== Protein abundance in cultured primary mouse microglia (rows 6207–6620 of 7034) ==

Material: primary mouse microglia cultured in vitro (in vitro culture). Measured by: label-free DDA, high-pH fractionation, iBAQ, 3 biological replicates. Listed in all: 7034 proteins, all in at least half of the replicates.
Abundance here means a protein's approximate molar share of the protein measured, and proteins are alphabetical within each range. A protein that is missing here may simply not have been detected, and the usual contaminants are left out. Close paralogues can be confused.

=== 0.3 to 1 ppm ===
• Abcb8 – Mitochondrial potassium channel ATP-binding subunit
• Abcd4 – Lysosomal cobalamin transporter ABCD4
• Abhd17c – Alpha/beta hydrolase domain-containing protein 17C
• Ablim1 – Actin-binding LIM protein 1
• Ace – Angiotensin-converting enzyme
• Acsl6 – Long-chain-fatty-acid--CoA ligase 6
• Acss2 – Acetyl-coenzyme A synthetase, cytoplasmic
• Actr6 – Actin-related protein 6
• Adarb1 – Double-stranded RNA-specific editase 1
• Adcy3 – Adenylate cyclase type 3
• Adipor1 – Adiponectin receptor protein 1
• Agmo – Alkylglycerol monooxygenase
• Aldh1a1 – Aldehyde dehydrogenase 1A1
• Ammecr1l – AMMECR1-like protein
• Angptl2 – Angiopoietin-related protein 2
• Ankrd13d – Ankyrin repeat domain-containing protein 13D
• Ankrd27 – Ankyrin repeat domain-containing protein 27
• Ankrd49 – Ankyrin repeat domain-containing protein 49
• Ankrd52 – Serine/threonine-protein phosphatase 6 regulatory ankyrin repeat subunit C
• Aoah – Acyloxyacyl hydrolase
• Ap3b2 – AP-3 complex subunit beta-2
• Arid4a – AT-rich interactive domain-containing protein 4A
• Armc9 – LisH domain-containing protein ARMC9
• Asb13 – Ankyrin repeat and SOCS box protein 13
• Atad2 – ATPase family AAA domain-containing protein 2
• Atad5 – ATPase family AAA domain-containing protein 5
• Atf2 – Cyclic AMP-dependent transcription factor ATF-2
• Atf7ip – Activating transcription factor 7-interacting protein 1
• Atg4a – Cysteine protease ATG4A
• Atp11b – Phospholipid-transporting ATPase IF
• Atxn1 – Ataxin-1
• Azi2 – 5-azacytidine-induced protein 2
• B3galt4 – Beta-1,3-galactosyltransferase 4
• B4galt4 – Beta-1,4-galactosyltransferase 4
• Bag4 – BAG family molecular chaperone regulator 4
• Banp – Protein BANP
• Bcar1 – Breast cancer anti-estrogen resistance protein 1
• Bcl2 – Apoptosis regulator Bcl-2
• Bin3 – Bridging integrator 3
• Blm – RecQ-like DNA helicase BLM
• Bmp1 – Bone morphogenetic protein 1
• Btbd9 – BTB/POZ domain-containing protein 9
• Btd – Biotinidase
• C4b – Complement C4-B
• Capn5 – Calpain-5
• Casp2 – Caspase-2
• Casp8ap2 – CASP8-associated protein 2
• Cavin3 – Caveolae-associated protein 3
• Ccnc – Cyclin-C
• Ccpg1 – Cell cycle progression protein 1
• Cdc42bpa – Serine/threonine-protein kinase MRCK alpha
• Cdh1 – Cadherin-1
• Cdk10 – Cyclin-dependent kinase 10
• Cdk12 – Cyclin-dependent kinase 12
• Cds1 – Phosphatidate cytidylyltransferase 1
• Cemip – Cell migration-inducing and hyaluronan-binding protein
• Cenpf – Centromere protein F
• Cep131 – Centrosomal protein of 131 kDa
• Cep250 – Centrosome-associated protein CEP250
• Cep41 – Centrosomal protein of 41 kDa
• Cgrrf1 – Cell growth regulator with RING finger domain protein 1
• Chad – Chondroadherin
• Chic2 – Cysteine-rich hydrophobic domain-containing protein 2
• Chst2 – Carbohydrate sulfotransferase 2
• Cilp2 – Cartilage intermediate layer protein 2
• Clk1 – Dual specificity protein kinase CLK1
• Cmip – C-Maf-inducing protein
• Cnnm4 – Metal transporter CNNM4
• Cobll1 – Cordon-bleu protein-like 1
• Coil – Coilin
• Col5a1 – Collagen alpha-1(V) chain
• Cp – Ceruloplasmin
• Cpa3 – Mast cell carboxypeptidase A
• Crtc1 – CREB-regulated transcription coactivator 1
• Crybg3 – Beta/gamma crystallin domain-containing protein 3
• Csf1 – Macrophage colony-stimulating factor 1
• Cth – Cystathionine gamma-lyase
• Cxxc5 – CXXC-type zinc finger protein 5
• Cyth3 – Cytohesin-3
• D3Ertd751e – UPF0462 protein C4orf33 homolog
• Daxx – Death domain-associated protein 6
• Ddx19b – RNA helicase
• Ddx49 – Probable ATP-dependent RNA helicase DDX49
• Ddx50 – ATP-dependent RNA helicase DDX50
• Dffb – DNA fragmentation factor subunit beta
• Dgkh – Diacylglycerol kinase eta
• Dhcr24 – Delta(24)-sterol reductase
• Dhdds – Dehydrodolichyl diphosphate synthase complex subunit Dhdds
• Dhx35 – Probable ATP-dependent RNA helicase DHX35
• Dmac2l – ATP synthase subunit s, mitochondrial
• Dmp1 – Dentin matrix acidic phosphoprotein 1
• Dnajc21 – DnaJ homolog subfamily C member 21
• Dnttip1 – Deoxynucleotidyltransferase terminal-interacting protein 1
• Dock5 – Dedicator of cytokinesis protein 5
• Dolpp1 – Dolichyldiphosphatase 1
• Dstyk – Dual serine/threonine and tyrosine protein kinase
• Dtnb – Dystrobrevin beta
• Dtx2 – Probable E3 ubiquitin-protein ligase DTX2
• Dusp15 – Dual specificity protein phosphatase 15
• Dync2h1 – Cytoplasmic dynein 2 heavy chain 1
• Eef2kmt – Protein-lysine N-methyltransferase EEF2KMT
• Efcab14 – EF-hand calcium-binding domain-containing protein 14
• Ehmt1 – Histone-lysine N-methyltransferase EHMT1
• Elf2 – ETS-related transcription factor Elf-2
• Elovl7 – Very long chain fatty acid elongase 7
• Enpp5 – Ectonucleotide pyrophosphatase/phosphodiesterase family member 5
• Entpd4 – Ectonucleoside triphosphate diphosphohydrolase 4
• Epm2aip1 – EPM2A-interacting protein 1
• Epx – Eosinophil peroxidase
• Ess2 – Splicing factor ESS-2 homolog
• Exd2 – Exonuclease 3'-5' domain-containing protein 2
• F11 – Coagulation factor XI
• Fam219a – Protein FAM219A
• Fastkd5 – FAST kinase domain-containing protein 5, mitochondrial
• Fat4 – Protocadherin Fat 4
• Fbln2 – Fibulin-2
• Fbxl18 – F-box and leucine-rich repeat protein 18
• Fbxl8 – F-box/LRR-repeat protein 8
• Fbxo30 – F-box only protein 30
• Fbxo38 – F-box only protein 38
• Fbxo42 – F-box only protein 42
• Fdx2 – Ferredoxin-2, mitochondrial
• Fgd4 – FYVE, RhoGEF and PH domain-containing protein 4
• Fgfr1op2 – FGFR1 oncogene partner 2 homolog
• Fhip1b – FHF complex subunit HOOK-interacting protein 1B
• Fhip2b – FHF complex subunit HOOK-interacting protein 2B
• Fiz1 – Flt3-interacting zinc finger protein 1
• Focad – Focadhesin
• Foxj3 – Forkhead box protein J3
• Foxk2 – Forkhead box protein K2
• Foxn3 – Forkhead box protein N3
• Foxp1 – Forkhead box protein P1
• Fra10ac1 – Protein FRA10AC1 homolog
• Frmd4b – FERM domain-containing protein 4B
• Gabpb2 – GA-binding protein subunit beta-2
• Galnt3 – Polypeptide N-acetylgalactosaminyltransferase 3
• Gas2l1 – GAS2-like protein 1
• Gas7 – Growth arrest-specific protein 7
• Gatad1 – GATA zinc finger domain-containing protein 1
• Gbp5 – Guanylate-binding protein 5
• Gcnt1 – Beta-1,3-galactosyl-O-glycosyl-glycoprotein beta-1,6-N-acetylglucosaminyltransferase
• Gemin2 – Gem-associated protein 2
• Gnl3l – Guanine nucleotide-binding protein-like 3-like protein
• Gnptab – N-acetylglucosamine-1-phosphotransferase subunits alpha/beta
• Gpatch11 – G patch domain-containing protein 11
• Gpld1 – Phosphatidylinositol-glycan-specific phospholipase D
• Gpr155 – Lysosomal cholesterol signaling protein
• Grm3 – Metabotropic glutamate receptor 3
• Gtf2h1 – General transcription factor IIH subunit 1
• H2-Aa – H-2 class II histocompatibility antigen, A-U alpha chain
• Haao – 3-hydroxyanthranilate 3,4-dioxygenase
• Hace1 – E3 ubiquitin-protein ligase HACE1
• Hacl1 – 2-hydroxyacyl-CoA lyase 1
• Hcfc2 – Host cell factor 2
• Herc6 – E3 ISG15--protein ligase Herc6
• Hmgxb3 – HMG box domain containing 3
• Igsf3 – Immunoglobulin superfamily member 3
• Ikbke – Inhibitor of nuclear factor kappa-B kinase subunit epsilon
• Ilrun – Protein ILRUN
• Inpp4a – Inositol polyphosphate-4-phosphatase type I A
• Ints15 – Integrator complex subunit 15
• Ip6k1 – Inositol hexakisphosphate kinase 1
• Itga2 – Integrin alpha-2
• Itpkc – Inositol-trisphosphate 3-kinase C
• Itprip – Inositol 1,4,5-trisphosphate receptor-interacting protein
• Itpripl2 – Inositol 1,4,5-trisphosphate receptor-interacting protein-like 2
• Jade2 – E3 ubiquitin-protein ligase Jade-2
• Jak3 – Tyrosine-protein kinase JAK3
• Jmjd1c – Probable JmjC domain-containing histone demethylation protein 2C
• Jmy – Junction-mediating and -regulatory protein
• Kansl1 – KAT8 regulatory NSL complex subunit 1
• Kat6a – Histone acetyltransferase KAT6A
• Kdm4a – Lysine-specific demethylase 4A
• Kif13a – Kinesin-like protein KIF13A
• Kif21a – Kinesin-like protein KIF21A
• Klhl42 – Kelch-like protein 42
• Krt19 – Keratin, type I cytoskeletal 19
• Lama5 – Laminin subunit alpha-5
• Leng1 – Leukocyte receptor cluster member 1 homolog
• Lpin1 – Phosphatidate phosphatase LPIN1
• Lrrc14 – Leucine-rich repeat-containing protein 14
• Lrrc75a – Leucine-rich repeat-containing protein 75A
• Ltbp2 – Latent-transforming growth factor beta-binding protein 2
• Ltbp4 – Latent-transforming growth factor beta-binding protein 4
• Maco1 – Macoilin
• Map1a – Microtubule-associated protein 1A
• Map3k11 – Mitogen-activated protein kinase kinase kinase 11
• Mapk8ip3 – C-Jun-amino-terminal kinase-interacting protein 3
• Mast2 – Microtubule-associated serine/threonine-protein kinase 2
• Mast3 – Microtubule-associated serine/threonine-protein kinase 3
• Mbtd1 – MBT domain-containing protein 1
• Mcrs1 – Microspherule protein 1
• Mctp1 – Multiple C2 and transmembrane domain-containing protein 1
• Med12 – Mediator of RNA polymerase II transcription subunit 12
• Med25 – Mediator of RNA polymerase II transcription subunit 25
• Mettl14 – N(6)-adenosine-methyltransferase non-catalytic subunit METTL14
• Mettl2 – tRNA N(3)-cytidine methyltransferase METTL2
• Mgat4b – Alpha-1,3-mannosyl-glycoprotein 4-beta-N-acetylglucosaminyltransferase B
• Miga2 – Mitoguardin 2
• Mkrn1 – E3 ubiquitin-protein ligase makorin-1
• Mlxip – MLX-interacting protein
• Mlxipl – Carbohydrate-responsive element-binding protein
• Mmp2 – 72 kDa type IV collagenase
• Mnt – Max-binding protein MNT
• Morc2a – ATPase MORC2A
• Mphosph8 – M-phase phosphoprotein 8
• Mr1 – Major histocompatibility complex class I-related protein 1
• Mrs2 – Magnesium transporter MRS2 homolog, mitochondrial
• Mrtfa – Myocardin-related transcription factor A
• Msantd4 – Myb/SANT-like DNA-binding domain-containing protein 4
• Msl1 – Male-specific lethal 1 homolog
• Mttp – Microsomal triglyceride transfer protein large subunit
• Mtus1 – Microtubule-associated tumor suppressor 1 homolog
• Mxra8 – Matrix remodeling-associated protein 8
• Myl6b – Myosin light chain 6B
• Mysm1 – Deubiquitinase MYSM1
• Nav1 – Neuron navigator 1
• Ncoa1 – Nuclear receptor coactivator 1
• Ncoa6 – Nuclear receptor coactivator 6
• Ndor1 – NADPH-dependent diflavin oxidoreductase 1
• Nectin4 – Nectin-4
• Neil2 – Endonuclease 8-like 2
• Nemp2 – Nuclear envelope integral membrane protein 2
• Neurl2 – Neuralized-like protein 2
• Nfx1 – Transcriptional repressor NF-X1
• Ngp – Neutrophilic granule protein
• Nlrc4 – NLR family CARD domain-containing protein 4
• Nmnat3 – Nicotinamide/nicotinic acid mononucleotide adenylyltransferase 3
• Nol8 – Nucleolar protein 8
• Npnt – Nephronectin
• Nr1h2 – Oxysterols receptor LXR-beta
• Nr2c1 – Nuclear receptor subfamily 2 group C member 1
• Nr2c2 – Nuclear receptor subfamily 2 group C member 2
• Nsmaf – Protein FAN
• Nudt18 – 8-oxo-dGDP phosphatase NUDT18
• Nudt7 – Peroxisomal coenzyme A diphosphatase NUDT7
• Nuggc – Nuclear GTPase SLIP-GC
• Odf2 – Outer dense fiber protein 2
• Ogfrl1 – Opioid growth factor receptor-like protein 1
• Ogg1 – N-glycosylase/DNA lyase
• Oma1 – Metalloendopeptidase OMA1, mitochondrial
• Papss2 – Bifunctional 3'-phosphoadenosine 5'-phosphosulfate synthase 2
• Paqr7 – Membrane progestin receptor alpha
• Paxip1 – PAX-interacting protein 1
• Pcdh12 – Protocadherin-12
• Pcf11 – Pre-mRNA cleavage complex 2 protein Pcf11
• Pcmtd2 – Protein-L-isoaspartate O-methyltransferase domain-containing protein 2
• Pde4a – 3',5'-cyclic-AMP phosphodiesterase 4A
• Pde5a – cGMP-specific 3',5'-cyclic phosphodiesterase
• Pde8a – High affinity cAMP-specific and IBMX-insensitive 3',5'-cyclic phosphodiesterase 8A
• Pgam2 – Phosphoglycerate mutase 2
• Phlda3 – Pleckstrin homology-like domain family A member 3
• Phykpl – 5-phosphohydroxy-L-lysine phospho-lyase
• Pias1 – E3 SUMO-protein ligase PIAS1
• Pibf1 – Progesterone immunomodulatory binding factor 1
• Pigo – GPI ethanolamine phosphate transferase 3, catalytic subunit
• Pkd2 – Polycystin-2
• Pkp2 – Plakophilin-2
• Pla2g6 – 85/88 kDa calcium-independent phospholipase A2
• Pld2 – Phospholipase D2
• Pnisr – Arginine/serine-rich protein PNISR
• Pof1b – Protein POF1B
• Pold3 – DNA polymerase delta subunit 3
• Polr2m – DNA-directed RNA polymerase II subunit GRINL1A
• Polr3a – DNA-directed RNA polymerase
• Polr3d – DNA-directed RNA polymerase III subunit RPC4
• Ppm1e – Protein phosphatase 1E
• Ppp1r35 – Protein phosphatase 1 regulatory subunit 35
• Ppp6r2 – Serine/threonine-protein phosphatase 6 regulatory subunit 2
• Pram1 – PML-RARA-regulated adapter molecule 1
• Prkab2 – 5'-AMP-activated protein kinase subunit beta-2
• Prkag2 – 5'-AMP-activated protein kinase subunit gamma-2
• Prkca – Protein kinase C alpha type
• Prmt9 – Protein arginine N-methyltransferase 9
• Prodh – Proline dehydrogenase 1, mitochondrial
• Prr12 – Proline-rich protein 12
• Prr5l – Proline-rich protein 5-like
• Prrc2b – Protein PRRC2B
• Ptbp2 – Polypyrimidine tract-binding protein 2
• Pyroxd1 – Pyridine nucleotide-disulfide oxidoreductase domain-containing protein 1
• Pyroxd2 – Pyridine nucleotide-disulfide oxidoreductase domain-containing protein 2
• Q8BGC1 – UPF0489 protein C5orf22 homolog
• Q8R092 – Protein C1orf43 homolog
• Q99KU6 – Bombesin receptor-activated protein C6orf89 homolog
• Qrsl1 – Glutamyl-tRNA(Gln) amidotransferase subunit A, mitochondrial
• R3hdm2 – R3H domain-containing protein 2
• Rab4a – Ras-related protein Rab-4A
• Rad54l2 – Helicase ARIP4
• Ralgapa2 – Ral GTPase-activating protein subunit alpha-2
• Rapgef2 – Rap guanine nucleotide exchange factor 2
• Rasal2 – RAS protein activator like 2
• Rassf1 – Ras association domain-containing protein 1
• Rassf8 – Ras association domain-containing protein 8
• Rb1 – Retinoblastoma-associated protein
• Rc3h1 – Roquin-1
• Rgs1 – Regulator of G-protein signaling 1
• Rgs14 – Regulator of G-protein signaling 14
• Rgs3 – Regulator of G-protein signaling 3
• Rint1 – RAD50-interacting protein 1
• Rlim – E3 ubiquitin-protein ligase RLIM
• Rmdn2 – Regulator of microtubule dynamics protein 2
• Rnaseh1 – Ribonuclease H1
• Rnf166 – E3 ubiquitin-protein ligase RNF166
• Rreb1 – Ras-responsive element-binding protein 1
• Rsbn1l – Round spermatid basic protein 1-like
• Rubcn – Run domain Beclin-1-interacting and cysteine-rich domain-containing protein
• Rusc1 – AP-4 complex accessory subunit RUSC1
• Samtor – S-adenosylmethionine sensor upstream of mTORC1
• Sema3f – Semaphorin-3F
• Sema4c – Semaphorin-4C
• Senp1 – Sentrin-specific protease 1
• Senp7 – Sentrin-specific protease 7
• Serpinf1 – Pigment epithelium-derived factor
• Sgk1 – Serine/threonine-protein kinase Sgk1
• Sh3bp5 – SH3 domain-binding protein 5
• Sh3tc1 – SH3 domain and tetratricopeptide repeats 1
• Sik2 – Serine/threonine-protein kinase SIK2
• Sipa1l1 – Signal-induced proliferation-associated 1-like protein 1
• Skt – Sickle tail protein
• Slc25a35 – Solute carrier family 25 member 35
• Slc36a4 – Neutral amino acid uniporter 4
• Slc39a1 – Zinc transporter ZIP1
• Slc39a14 – Metal cation symporter ZIP14
• Slc39a6 – Zinc transporter ZIP6
• Slc4a1 – Band 3 anion transport protein
• Slc4a4 – Electrogenic sodium bicarbonate cotransporter 1
• Slc7a1 – High affinity cationic amino acid transporter 1
• Smad5 – Mothers against decapentaplegic homolog 5
• Smarcad1 – SWI/SNF-related matrix-associated actin-dependent regulator of chromatin subfamily A containing DEAD/H box 1
• Smc5 – Structural maintenance of chromosomes protein 5
• Smg5 – Nonsense-mediated mRNA decay factor SMG5
• Smg6 – Telomerase-binding protein EST1A
• Smox – Spermine oxidase
• Smpd1 – Sphingomyelin phosphodiesterase
• Smtn – Smoothelin
• Smug1 – Single-strand selective monofunctional uracil DNA glycosylase
• Smurf2 – E3 ubiquitin-protein ligase SMURF2
• Snrk – SNF-related serine/threonine-protein kinase
• Snx16 – Sorting nexin-16
• Socs6 – Suppressor of cytokine signaling 6
• Sorbs1 – Sorbin and SH3 domain-containing protein 1
• Sorcs2 – VPS10 domain-containing receptor SorCS2
• Spata2 – Spermatogenesis-associated protein 2
• Spire1 – Protein spire homolog 1
• Sppl2b – Signal peptide peptidase-like 2B
• Sppl3 – Signal peptide peptidase-like 3
• Srr – Serine racemase
• Stard4 – StAR-related lipid transfer protein 4
• Stbd1 – Starch-binding domain-containing protein 1
• Ston1 – Stonin-1
• Ston2 – Stonin-2
• Synj2 – Synaptojanin-2
• Sytl2 – Synaptotagmin-like protein 2
• Tab3 – TGF-beta-activated kinase 1 and MAP3K7-binding protein 3
• Tada1 – Transcriptional adapter 1
• Taf2 – Transcription initiation factor TFIID subunit 2
• Taf5l – TAF5-like RNA polymerase II p300/CBP-associated factor-associated factor 65 kDa subunit 5L
• Tank – TRAF family member-associated NF-kappa-B activator
• Taok2 – Serine/threonine-protein kinase TAO2
• Tbc1d7 – TBC1 domain family member 7
• Tdp1 – Tyrosyl-DNA phosphodiesterase 1
• Telo2 – Telomere length regulation protein TEL2 homolog
• Tent4b – Terminal nucleotidyltransferase 4B
• Tfcp2 – Alpha-globin transcription factor CP2
• Tg – Thyroglobulin
• Tgfbr2 – TGF-beta receptor type-2
• Thada – tRNA (32-2'-O)-methyltransferase regulator THADA
• Thbs3 – Thrombospondin-3
• Tie1 – Tyrosine-protein kinase receptor Tie-1
• Tlk2 – Serine/threonine-protein kinase tousled-like 2
• Tmem106c – Transmembrane protein 106C
• Tmem131 – Transmembrane protein 131
• Tmem143 – Transmembrane protein 143
• Tmem144 – Transmembrane protein 144
• Tmem161a – Transmembrane protein 161A
• Tmem161b – Transmembrane protein 161B
• Tmem94 – Transmembrane protein 94
• Tpst1 – Protein-tyrosine sulfotransferase 1
• Trim24 – Transcription intermediary factor 1-alpha
• Trim27 – Zinc finger protein RFP
• Trim41 – E3 ubiquitin-protein ligase TRIM41
• Trpc4ap – Short transient receptor potential channel 4-associated protein
• Trpv4 – Transient receptor potential cation channel subfamily V member 4
• Tspan9 – Tetraspanin-9
• Ttl – Tubulin--tyrosine ligase
• Uhrf2 – E3 ubiquitin-protein ligase UHRF2
• Urgcp – Up-regulator of cell proliferation
• Uri1 – Unconventional prefoldin RPB5 interactor
• Usb1 – U6 snRNA phosphodiesterase 1
• Vgll4 – Transcription cofactor vestigial-like protein 4
• Vwf – von Willebrand factor
• Wdr53 – WD repeat-containing protein 53
• Wdr59 – GATOR2 complex protein WDR59
• Wdr83 – WD repeat domain-containing protein 83
• Wdtc1 – WD and tetratricopeptide repeats protein 1
• Wiz – Protein Wiz
• Wrap53 – Telomerase Cajal body protein 1
• Wwc2 – Protein WWC2
• Xrcc4 – DNA repair protein XRCC4
• Xylt2 – Xylosyltransferase 2
• Yap1 – Transcriptional coactivator YAP1
• Zbtb20 – Zinc finger and BTB domain-containing protein 20
• Zc3h10 – Zinc finger CCCH domain-containing protein 10
• Zdhhc14 – Palmitoyltransferase ZDHHC14
• Zfp91 – E3 ubiquitin-protein ligase ZFP91
• Zfx – Zinc finger X-chromosomal protein
• Zmym2 – Zinc finger MYM-type protein 2
• Zmym4 – Zinc finger MYM-type protein 4
• Znf511 – Zinc finger protein 511
• Znf592 – Zinc finger protein 592
• Znf687 – Zinc finger protein 687
• Znf740 – Zinc finger protein 740
• Zswim6 – Zinc finger SWIM domain-containing protein 6
• Zzz3 – ZZ-type zinc finger-containing protein 3